Title: A0A147BI33 Putative glutathione s-transferase, Ixodes ricinus

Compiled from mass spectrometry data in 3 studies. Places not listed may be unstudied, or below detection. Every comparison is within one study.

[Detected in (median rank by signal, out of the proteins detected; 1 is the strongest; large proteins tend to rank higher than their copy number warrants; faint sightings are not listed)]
  midgut [rank 90 of 430 (3 studies, 65 to 210)]

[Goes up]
  blood feeding vs serum feeding [midgut of Ixodes ricinus nymphs]: 3.2× (n=3)

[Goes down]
  3 days of feeding vs unfed [midgut of adult female Ixodes ricinus ticks]: 2.2× (n=3)
  5 days of feeding vs unfed [midgut of adult female Ixodes ricinus ticks]: 2× (n=3)
  6 days after detachment vs unfed [midgut of adult female Ixodes ricinus ticks]: 2.7× (n=3)